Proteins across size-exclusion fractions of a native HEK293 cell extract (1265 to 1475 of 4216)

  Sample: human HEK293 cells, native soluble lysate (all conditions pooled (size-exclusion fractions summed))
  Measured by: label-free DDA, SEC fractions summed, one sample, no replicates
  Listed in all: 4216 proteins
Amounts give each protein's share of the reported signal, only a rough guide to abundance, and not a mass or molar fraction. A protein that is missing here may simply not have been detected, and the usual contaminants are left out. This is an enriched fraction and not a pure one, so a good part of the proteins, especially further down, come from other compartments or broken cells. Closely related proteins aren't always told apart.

rank	symbol	description	abundance (ppm)	usual location
1265	AP3D1	AP-3 complex subunit delta-1	91	cytoplasm and Golgi
1266	CSNK2B	Casein kinase II subunit beta	90	nucleus
1267	IPO9	Importin-9	90	cytoplasm and nucleus
1268	CCDC6	Coiled-coil domain-containing protein 6	90	cytoplasm and cytoskeleton
1269	JPT1	Jupiter microtubule associated homolog 1	90	nucleus and cytoplasm
1270	RNF40	E3 ubiquitin-protein ligase BRE1B	90	nucleus
1271	MRPL38	Large ribosomal subunit protein mL38	90	mitochondrion
1272	EPS15	Epidermal growth factor receptor substrate 15	90	cytoplasm and cell membrane
1273	SHTN1	Shootin-1	89	perikaryon and cell projection
1274	ATP1B1	Sodium/potassium-transporting ATPase subunit beta-1	89	cell membrane and apical cell membrane
1275	PDAP1	28 kDa heat- and acid-stable phosphoprotein	89	
1276	PDXK	Pyridoxal kinase	89	cytoplasm and cytosol
1277	PSPH	Phosphoserine phosphatase	89	cytoplasm and cytosol
1278	RAB21	Ras-related protein Rab-21	89	endoplasmic reticulum and Golgi
1279	ARPC4	Actin-related protein 2/3 complex subunit 4	89	cytoplasm and cytoskeleton
1280	FAF1	FAS-associated factor 1	89	nucleus
1281	TUBG1/TUBG2	Tubulin gamma-1 chain	89	cytoplasm and cytoskeleton
1282	VRK1	Serine/threonine-protein kinase VRK1	89	nucleus and cytoplasm
1283	GOLIM4	Golgi integral membrane protein 4	89	Golgi and endosome membrane
1284	GALNT2	Polypeptide N-acetylgalactosaminyltransferase 2	89	Golgi and secreted
1285	SCRN1	Secernin-1	88	cytoplasm
1286	TOR1AIP1	Torsin-1A-interacting protein 1	88	nucleus
1287	GGCT	Gamma-glutamylcyclotransferase	88	
1288	STAM	Signal transducing adapter molecule 1	88	cytoplasm and early endosome membrane
1289	HSPA14	Heat shock 70 kDa protein 14	88	cytoplasm and cytosol
1290	SEC23IP	SEC23-interacting protein	87	cytoplasmic vesicle and copii-coated vesicle membrane
1291	PUS7	Pseudouridylate synthase 7 homolog	87	nucleus
1292	PFDN4	Prefoldin subunit 4	87	nucleus and cytoplasm
1293	RO60	RNA-binding protein RO60	87	cytoplasm
1294	HTATSF1	17S U2 SnRNP complex component HTATSF1	87	nucleus and chromosome
1295	SERPINB1	Leukocyte elastase inhibitor	87	secreted and cytoplasm
1296	CLPP	ATP-dependent Clp protease proteolytic subunit, mitochondrial	87	mitochondrion
1297	TMCO1	Calcium load-activated calcium channel	87	endoplasmic reticulum and Golgi
1298	ROCK1	Rho-associated protein kinase 1	87	cytoplasm and cytoskeleton
1299	SNRPN/SNRPB	Small nuclear ribonucleoprotein-associated protein N	87	nucleus
1300	SEC61B	Protein transport protein Sec61 subunit beta	87	endoplasmic reticulum
1301	DHX30	ATP-dependent RNA helicase DHX30	87	cytoplasm and mitochondrion
1302	AK4	Adenylate kinase 4, mitochondrial	86	mitochondrion
1303	ITPA	Inosine triphosphate pyrophosphatase	86	cytoplasm
1304	MTREX	Exosome RNA helicase MTR4	86	nucleus and nucleoplasm
1305	RABEP1	Rab GTPase-binding effector protein 1	86	cytoplasm and early endosome
1306	MRPS35	Small ribosomal subunit protein mS35	86	mitochondrion
1307	RPA1	Replication protein A 70 kDa DNA-binding subunit	86	nucleus and pml body
1308	GPD2	Glycerol-3-phosphate dehydrogenase, mitochondrial	86	mitochondrion
1309	SRSF6	Serine/arginine-rich splicing factor 6	86	nucleus
1310	CARHSP1	Calcium-regulated heat-stable protein 1	86	cytoplasm and p-body
1311	ACAD9	Complex I assembly factor ACAD9, mitochondrial	85	mitochondrion
1312	NTMT1	N-terminal Xaa-Pro-Lys N-methyltransferase 1	85	nucleus
1313	CRTAP	Cartilage-associated protein	85	secreted and extracellular space
1314	ADI1	Acireductone dioxygenase	85	cytoplasm and nucleus
1315	UBA3	NEDD8-activating enzyme E1 catalytic subunit	85	
1316	GNS	N-acetylglucosamine-6-sulfatase	85	lysosome
1317	STX12	Syntaxin-12	85	endosome membrane and Golgi
1318	CD81	CD81 antigen	85	cell membrane and basolateral cell membrane
1319	MRPS16	Small ribosomal subunit protein bS16m	85	mitochondrion
1320	UBLCP1	Ubiquitin-like domain-containing CTD phosphatase 1	85	nucleus
1321	CUL1	Cullin-1	84	
1322	FKBP1A	Peptidyl-prolyl cis-trans isomerase FKBP1A	84	cytoplasm and cytosol
1323	DNAJC11	DnaJ homolog subfamily C member 11	84	mitochondrion
1324	PUS1	Pseudouridylate synthase 1 homolog	84	mitochondrion and nucleus
1325	IGF2R	Cation-independent mannose-6-phosphate receptor	84	Golgi and endosome membrane
1326	CROCC	Rootletin	84	cytoplasm and cytoskeleton
1327	ARL3	ADP-ribosylation factor-like protein 3	84	Golgi and cytoplasm
1328	GNL1	Guanine nucleotide-binding protein-like 1	84	
1329	PLBD2	Putative phospholipase B-like 2	84	lysosome
1330	AAAS	Aladin	84	nucleus and nuclear pore complex
1331	MYDGF	Myeloid-derived growth factor	84	secreted and endoplasmic reticulum
1332	IMPA1	Inositol monophosphatase 1	83	cytoplasm
1333	ATP5F1EP2/ATP5F1E	ATP synthase subunit epsilon-like protein, mitochondrial	83	mitochondrion
1334	ECHDC1	Ethylmalonyl-CoA decarboxylase	83	cytoplasm and cytosol
1335	NAA10	N-alpha-acetyltransferase 10	83	cytoplasm and nucleus
1336	ANKFY1	Rabankyrin-5	83	cytoplasm and endosome membrane
1337	SEPTIN8	Septin-8	83	cytoplasm and cytoskeleton
1338	SEC61G	Protein transport protein Sec61 subunit gamma	83	endoplasmic reticulum
1339	SUPT4H1	Transcription elongation factor SPT4	83	nucleus
1340	UBE2T	Ubiquitin-conjugating enzyme E2 T	83	nucleus
1341	RNASEH2B	Ribonuclease H2 subunit B	83	nucleus
1342	PDXP	Chronophin	83	cytoplasm and cytosol
1343	DCAF1	DDB1- and CUL4-associated factor 1	82	cytoplasm and nucleus
1344	FDFT1	Squalene synthase	82	endoplasmic reticulum
1345	PLOD1	Procollagen-lysine,2-oxoglutarate 5-dioxygenase 1	82	rough endoplasmic reticulum membrane
1346	UFL1	E3 UFM1-protein ligase 1	82	endoplasmic reticulum and cytoplasm
1347	ALDH6A1	Methylmalonate-semialdehyde/malonate-semialdehyde dehydrogenase [acylating], mitochondrial	82	mitochondrion
1348	SCRIB	Protein scribble homolog	82	cell membrane and cell junction
1349	MRPS18B	Small ribosomal subunit protein mS40	82	mitochondrion
1350	MGST1	Microsomal glutathione S-transferase 1	82	endoplasmic reticulum and mitochondrion
1351	RBM4/RBM4B	RNA-binding protein 4	82	nucleus and nucleolus
1352	PDE12	2',5'-phosphodiesterase 12	82	mitochondrion
1353	CTR9	RNA polymerase-associated protein CTR9 homolog	82	nucleus
1354	SF3B2	Splicing factor 3B subunit 2	82	nucleus
1355	LIG1	DNA ligase 1	82	nucleus
1356	GRIPAP1	GRIP1-associated protein 1	82	early endosome membrane and recycling endosome membrane
1357	LSM3	U6 snRNA-associated Sm-like protein LSm3	82	nucleus
1358	FUBP3	Far upstream element-binding protein 3	81	nucleus
1359	PDCD6	Programmed cell death protein 6	81	endoplasmic reticulum and cytoplasmic vesicle
1360	DNAAF5	Dynein axonemal assembly factor 5	81	cytoplasm and dynein axonemal particle
1361	UCHL5	Ubiquitin carboxyl-terminal hydrolase isozyme L5	81	cytoplasm and nucleus
1362	UNC45A	Protein unc-45 homolog A	81	cytoplasm and perinuclear region
1363	PIGS	GPI-anchor transamidase component PIGS	81	endoplasmic reticulum
1364	NAPA	Alpha-soluble NSF attachment protein	81	cell membrane
1365	TUBA1C	Tubulin alpha-1C chain	81	cytoplasm and cytoskeleton
1366	GOLGA4	Golgin subfamily A member 4	80	cytoplasm and Golgi
1367	DCTN4	Dynactin subunit 4	80	cytoplasm and cytoskeleton
1368	NDUFA6	NADH dehydrogenase [ubiquinone] 1 alpha subcomplex subunit 6	80	mitochondrion
1369	TRIP6	Thyroid receptor-interacting protein 6	80	cytoplasm and cytoskeleton
1370	RAB3GAP2	Rab3 GTPase-activating protein non-catalytic subunit	80	cytoplasm and endoplasmic reticulum
1371	PCK2	Phosphoenolpyruvate carboxykinase [GTP], mitochondrial	80	mitochondrion
1372	RPP30	Ribonuclease P protein subunit p30	80	nucleus and nucleolus
1373	SNX27	Sorting nexin-27	80	early endosome membrane and cytoplasm
1374	AP2B1	AP-2 complex subunit beta	80	cell membrane and membrane
1375	GALK1	Galactokinase	80	
1376	DYNC1LI2	Cytoplasmic dynein 1 light intermediate chain 2	80	cytoplasm and cytoskeleton
1377	ENOPH1	Enolase-phosphatase E1	80	cytoplasm and nucleus
1378	MRPS25	Small ribosomal subunit protein mS25	79	mitochondrion
1379	PSAP	Prosaposin	79	lysosome and secreted
1380	UFC1	Ubiquitin-fold modifier-conjugating enzyme 1	79	
1381	POLR1C	DNA-directed RNA polymerases I and III subunit RPAC1	79	nucleus and nucleolus
1382	TMED7	Transmembrane emp24 domain-containing protein 7	79	endoplasmic reticulum and Golgi
1383	SEC13	Protein SEC13 homolog	79	cytoplasmic vesicle and copii-coated vesicle membrane
1384	TOMM5	Mitochondrial import receptor subunit TOM5 homolog	79	mitochondrion
1385	SYNGR2	Synaptogyrin-2	79	cytoplasmic vesicle membrane and cytoplasmic vesicle
1386	ANAPC7	Anaphase-promoting complex subunit 7	78	cytoplasm and cytoskeleton
1387	PPM1F	Protein phosphatase 1F	78	
1388	NIT2	Omega-amidase NIT2	78	cytoplasm
1389	HLA-B	HLA class I histocompatibility antigen, B alpha chain	78	cell membrane and endoplasmic reticulum
1390	SEC23B	Protein transport protein Sec23B	78	cytoplasmic vesicle and copii-coated vesicle membrane
1391	TMSB10	Thymosin beta-10	78	cytoplasm and cytoskeleton
1392	FAH	Fumarylacetoacetase	78	
1393	CSNK2A2	Casein kinase II subunit alpha'	78	nucleus and cytoplasm
1394	BRD4	Bromodomain-containing protein 4	78	nucleus and chromosome
1395	VMA21	Vacuolar ATPase assembly integral membrane protein VMA21	78	endoplasmic reticulum and cytoplasmic vesicle
1396	PRIM2	DNA primase large subunit	77	
1397	NPLOC4	Nuclear protein localization protein 4 homolog	77	cytoplasm and cytosol
1398	BLMH	Bleomycin hydrolase	77	cytoplasm and cytoplasmic granule
1399	EIF4G2	Eukaryotic translation initiation factor 4 gamma 2	77	
1400	RFC4	Replication factor C subunit 4	77	nucleus
1401	PNPO	Pyridoxine-5'-phosphate oxidase	77	
1402	APEH	Acylamino-acid-releasing enzyme	77	cytoplasm
1403	MRPS9	Small ribosomal subunit protein uS9m	77	mitochondrion
1404	GHITM	Growth hormone-inducible transmembrane protein	77	mitochondrion
1405	GATAD2B	Transcriptional repressor p66-beta	77	nucleus and chromosome
1406	RECQL	ATP-dependent DNA helicase Q1	77	nucleus
1407	YKT6	Synaptobrevin homolog YKT6	76	cytoplasm and cytosol
1408	BLM	RecQ-like DNA helicase BLM	76	nucleus
1409	UGGT1	UDP-glucose:glycoprotein glucosyltransferase 1	76	endoplasmic reticulum
1410	PPP1R12A	Protein phosphatase 1 regulatory subunit 12A	76	cytoplasm and cytoskeleton
1411	ILVBL	2-hydroxyacyl-CoA lyase 2	76	endoplasmic reticulum
1412	ABCB5	ATP-binding cassette sub-family B member 5	76	cell membrane
1413	ELP3	Elongator complex protein 3	76	cytoplasm and nucleus
1414	SEC23A	Protein transport protein Sec23A	76	cytoplasmic vesicle and copii-coated vesicle membrane
1415	IRF2BP2	Interferon regulatory factor 2-binding protein 2	76	cytoplasm and nucleus
1416	SRSF3	Serine/arginine-rich splicing factor 3	76	nucleus and cytoplasm
1417	CMBL	Carboxymethylenebutenolidase homolog	76	cytoplasm and cytosol
1418	MTDH	Protein LYRIC	76	endoplasmic reticulum and nucleus
1419	DDX6	Probable ATP-dependent RNA helicase DDX6	76	cytoplasm and p-body
1420	SMARCC2	SWI/SNF complex subunit SMARCC2	75	nucleus
1421	RHOT2	Mitochondrial Rho GTPase 2	75	mitochondrion
1422	SUPT6H	Transcription elongation factor SPT6	75	nucleus
1423	NDUFS6	NADH dehydrogenase [ubiquinone] iron-sulfur protein 6, mitochondrial	75	mitochondrion
1424	PC	Pyruvate carboxylase, mitochondrial	75	mitochondrion
1425	ZYX	Zyxin	75	cytoplasm and cytoskeleton
1426	TIMM9	Mitochondrial import inner membrane translocase subunit Tim9	75	mitochondrion
1427	FAM162A	Protein FAM162A	75	mitochondrion
1428	SDF4	45 kDa calcium-binding protein	74	Golgi and cytoplasm
1429	MRPS17	Small ribosomal subunit protein uS17m	74	mitochondrion
1430	MAP2K2	Dual specificity mitogen-activated protein kinase kinase 2	74	cytoplasm and membrane
1431	ACOT13	Acyl-coenzyme A thioesterase 13	74	cytoplasm and cytosol
1432	ATP6V1E1	V-type proton ATPase subunit E 1	74	apical cell membrane and cytoplasmic vesicle
1433	PPIL1	Peptidyl-prolyl cis-trans isomerase-like 1	74	nucleus
1434	PPIE	Peptidyl-prolyl cis-trans isomerase E	74	nucleus
1435	SLC25A24	Mitochondrial adenyl nucleotide antiporter SLC25A24	74	mitochondrion
1436	RAD23A	UV excision repair protein RAD23 homolog A	74	nucleus
1437	MRPS28	Small ribosomal subunit protein bS1m	74	mitochondrion
1438	ARPC3	Actin-related protein 2/3 complex subunit 3	74	cytoplasm and cytoskeleton
1439	ACOX1	Peroxisomal acyl-coenzyme A oxidase 1	74	peroxisome
1440	KLC2	Kinesin light chain 2	74	cytoplasm and cytoskeleton
1441	ATP13A1	Endoplasmic reticulum transmembrane helix translocase	74	endoplasmic reticulum
1442	SPTBN2	Spectrin beta chain, non-erythrocytic 2	74	cytoplasm and cytoskeleton
1443	BROX	BRO1 domain-containing protein BROX	74	nucleus
1444	VAMP8	Vesicle-associated membrane protein 8	73	lysosome and early endosome membrane
1445	DRG2	Developmentally-regulated GTP-binding protein 2	73	nucleus and cytoplasm
1446	NDUFAF3	NADH dehydrogenase [ubiquinone] 1 alpha subcomplex assembly factor 3	73	nucleus and mitochondrion
1447	PPP4R3A	Serine/threonine-protein phosphatase 4 regulatory subunit 3A	73	cytoplasm and cytoskeleton
1448	MRPL44	Large ribosomal subunit protein mL44	73	mitochondrion
1449	CNBP	CCHC-type zinc finger nucleic acid binding protein	73	nucleus and cytoplasm
1450	ACAA1	3-ketoacyl-CoA thiolase, peroxisomal	73	peroxisome
1451	PCBD1	Pterin-4-alpha-carbinolamine dehydratase	73	cytoplasm and nucleus
1452	APPL1	DCC-interacting protein 13-alpha	73	early endosome membrane and nucleus
1453	SLFN11	Schlafen family member 11	73	nucleus and chromosome
1454	BZW2	eIF5-mimic protein 1	73	cytoplasm
1455	TBCD	Tubulin-specific chaperone D	72	cell junction and tight junction
1456	SPCS2	Signal peptidase complex subunit 2	72	endoplasmic reticulum
1457	KPNA6/KPNA5	Importin subunit alpha-7	72	
1458	FLII	Protein flightless-1 homolog	72	nucleus and cytoplasm
1459	CTSC	Dipeptidyl peptidase 1	72	lysosome
1460	NUP93	Nuclear pore complex protein Nup93	72	nucleus and nuclear pore complex
1461	TRMT112	Multifunctional methyltransferase subunit TRM112-like protein	72	nucleus and nucleoplasm
1462	SUMF2	Inactive C-alpha-formylglycine-generating enzyme 2	72	endoplasmic reticulum
1463	UBXN1	UBX domain-containing protein 1	72	cytoplasm
1464	PRRC1	Protein PRRC1	72	Golgi and cytoplasm
1465	NDUFAF4	NADH dehydrogenase [ubiquinone] 1 alpha subcomplex assembly factor 4	72	mitochondrion and membrane
1466	PFKM	ATP-dependent 6-phosphofructokinase, muscle type	72	cytoplasm
1467	PDCD10	Programmed cell death protein 10	72	cytoplasm and Golgi
1468	PPP2R5D	Serine/threonine-protein phosphatase 2A 56 kDa regulatory subunit delta isoform	71	cytoplasm and nucleus
1469	PYCR1	Pyrroline-5-carboxylate reductase 1, mitochondrial	71	mitochondrion
1470	VPS4B	Vacuolar protein sorting-associated protein 4B	71	late endosome membrane
1471	RTCB	RNA-splicing ligase RtcB homolog	71	nucleus and cytoplasm
1472	ESYT2	Extended synaptotagmin-2	71	cell membrane and endoplasmic reticulum
1473	PAF1	RNA polymerase II-associated factor 1 homolog	71	nucleus
1474	STAU1	Double-stranded RNA-binding protein Staufen homolog 1	71	cytoplasm and rough endoplasmic reticulum
1475	NCAPG	Condensin complex subunit 3	70	nucleus and cytoplasm